**Urine of MCAD-/- mice: Clostridium sporogenes mono-colonization versus germ-free**

Germ-free mice lacking medium-chain acyl-CoA dehydrogenase (MCAD) were sampled for urine, then mono-colonized with Clostridium sporogenes and sampled again one week later. The bacterium turns phenylalanine into phenylpropionic acid. In normal hosts, MCAD-dependent β-oxidation shortens phenylpropionic acid toward benzoate, which is excreted as hippuric acid.

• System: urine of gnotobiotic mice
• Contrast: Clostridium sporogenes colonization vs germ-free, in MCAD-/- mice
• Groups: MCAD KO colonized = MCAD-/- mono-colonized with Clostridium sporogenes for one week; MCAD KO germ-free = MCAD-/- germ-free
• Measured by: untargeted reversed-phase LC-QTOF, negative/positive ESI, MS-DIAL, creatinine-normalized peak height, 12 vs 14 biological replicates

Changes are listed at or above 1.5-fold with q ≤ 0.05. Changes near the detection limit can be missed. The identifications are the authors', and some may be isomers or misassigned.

Of 141 compounds compared, 9 were higher and none lower in “MCAD KO colonized” than in “MCAD KO germ-free”.

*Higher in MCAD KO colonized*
compound,fold change,replicates agreeing,q
N-(3-Phenylpropionyl)glycine,130×,12/12,2e-06
Hippuric acid,42×,12/12,4e-06
Trimethylamine N-oxide,9.5×,12/12,0.004

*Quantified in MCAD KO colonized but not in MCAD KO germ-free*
compound,replicates detected
N-(3-Indolylacetyl)alanine,12/12
4-Hydroxyphenylpropionylglycine,12/12
Cinnamoylglycine,12/12
3-(4-Hydroxyphenyl)propionic acid,12/12
N-Acetyltryptophan,12/12
5-Aminovaleric acid,12/12

Phenylpropionylglycine shows the largest fold change among the compounds measured in both states. It is the glycine conjugate of bacterial phenylpropionic acid that has not been chain-shortened, which fits impaired MCAD-dependent β-oxidation. Hippuric acid still increases, so some conversion continues without MCAD. Cinnamoylglycine, 4-hydroxyphenylpropionylglycine, 5-aminovaleric acid and trimethylamine N-oxide also appear with colonization.